# Nodulin-like protein (At5g25940), Arabidopsis thaliana

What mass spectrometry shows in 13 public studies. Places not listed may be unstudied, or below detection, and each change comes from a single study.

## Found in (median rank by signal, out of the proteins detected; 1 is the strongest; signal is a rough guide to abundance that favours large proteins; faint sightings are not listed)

cultured cells — #740 of 4700 (2 studies, 300 to 1200)
whole plant — #1500 of 4900 (3 studies, 1500 to 2700)
seed — #1900 of 7800 (1 study)
seedling — #2600 of 4700 (3 studies, 2200 to 3200)

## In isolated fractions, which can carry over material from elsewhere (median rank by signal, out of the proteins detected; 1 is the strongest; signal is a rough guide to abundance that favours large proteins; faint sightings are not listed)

root, plasma membrane — #1200 of 4800 (1 study)

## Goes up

Arabidopsis thaliana Col-0 plants; nitrogen starvation vs control with nitrogen: 1.6× (n=4)

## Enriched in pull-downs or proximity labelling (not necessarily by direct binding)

anti-GFP pull-downs from leaves of adult Arabidopsis thaliana plants inoculated with Pseudomonas syringae pv. tomato DC3000 hrcC-; YFP-RH3 pull-down vs untransformed control, Pst DC3000 hrcC- inoculated: quantified only in RH3 hrcC- (n=3)
mRACE affinity purifications from seedlings of Arabidopsis thaliana; mRACE pull-down of MTF-labelled mitochondria vs wild-type negative control, seedlings: 2.3× (n=4)
anti-GFP pull-downs from three-week-old Arabidopsis thaliana plants; SWP73B-YFP pull-down vs YFP-only control: 2× (n=6)